# Slfn5 (Schlafen family member 5) in Rattus norvegicus

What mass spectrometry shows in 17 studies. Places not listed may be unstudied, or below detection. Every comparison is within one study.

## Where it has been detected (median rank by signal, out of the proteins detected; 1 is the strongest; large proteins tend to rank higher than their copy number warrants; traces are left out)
lung — #820 of 7600 (2 studies)
glomerulus — #1800 of 6200 (1 study)
biotube graft — #980 of 1600 (1 study)
thymus — #1600 of 3800 (1 study)
skeletal muscle — #1900 of 3400 (1 study)
kidney — #2800 of 7300 (3 studies, 1700 to 4100)
heart — #2700 of 5500 (4 studies, 1800 to 2900)
prostate — #2500 of 3900 (1 study)
NR8383 cells — #3300 of 6000 (1 study)
kidney tubules — #3300 of 5900 (1 study)
right atrium — #3400 of 5700 (1 study)
left ventricle — #3300 of 5400 (1 study)
left atrium — #3400 of 5600 (1 study)
right ventricle — #3500 of 5300 (1 study)
testis — #3700 of 5600 (1 study)
neurointermediate lobe of pituitary — #4500 of 7800 (1 study)

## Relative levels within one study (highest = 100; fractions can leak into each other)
lung 100, kidney 44, skeletal muscle 30, testis 12

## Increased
neonatal rat ventricular myocytes in culture; Tbx18 transduction vs GFP transduction: 1.9x (n=5)

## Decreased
angiotumoroids of primary rat breast tumor cells co-cultured with adipose-derived microvascular fragments in low-attachment culture vs spheroids of rat adipose-derived microvascular fragments grown in low-attachment culture; angiotumoroid (tumor cells plus microvascular fragments) vs microvascular fragment spheroid: 1.6x (n=4)
rat alveolar macrophage NR8383 cells; iE-DAP (24 h) vs untreated: 1.6x (n=4)

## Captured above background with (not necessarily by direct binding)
anti-AKAP2 immunoprecipitations from primary rat cardiac fibroblasts; AKAP2 immunoprecipitation vs control IgG: quantified only in AKAP2 IP (n=3)

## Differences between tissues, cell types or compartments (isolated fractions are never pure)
Rattus norvegicus; tubules vs glomeruli, after ex vivo perifusion: 3.8x lower (n=3)
Rattus norvegicus; lung vs kidney: 2.1x higher (n=4)
Rattus norvegicus; testis vs kidney: 3.7x lower (n=4)